Cic, Protein capicua homolog in Rattus norvegicus

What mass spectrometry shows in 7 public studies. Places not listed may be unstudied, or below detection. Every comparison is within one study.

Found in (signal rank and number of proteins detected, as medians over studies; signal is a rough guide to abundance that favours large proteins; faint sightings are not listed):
- INS-1 cells; no. 1200 of 5000 (1 study)
- NR8383 cells; no. 3600 of 6000 (1 study)
- INS-1E cells; no. 5100 of 10000 (1 study)
- bone marrow mesenchymal stromal cells; no. 4800 of 7300 (1 study)
- hippocampus; no. 5300 of 8500 (2 studies, 5300 to 5400)

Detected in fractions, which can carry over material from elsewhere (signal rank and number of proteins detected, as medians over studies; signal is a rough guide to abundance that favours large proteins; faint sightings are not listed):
- INS-1E cells, membranes; no. 2800 of 9300 (1 study)

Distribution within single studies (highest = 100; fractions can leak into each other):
- fractions of INS-1E cells: membranes 100, whole 36, cytoplasm 23, nucleus 15

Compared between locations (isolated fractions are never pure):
- Rattus norvegicus INS-1E cells; cytoplasm vs total lysate: 2.1× lower (n=3)
- Rattus norvegicus INS-1E cells; membrane fraction vs total lysate: 2.2× higher (n=3)
- Rattus norvegicus INS-1E cells; nucleus vs total lysate: 2.5× lower (n=3)

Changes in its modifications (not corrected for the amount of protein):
- S1399 phosphorylation (D4A853): differentiated rat L6 myotubes; hyperosmotic stress vs untreated: 2.5× lower (n=3)
- S899 phosphorylation (D4A853): differentiated rat L6 myotubes; hyperosmotic stress vs untreated: 2.3× higher (n=3)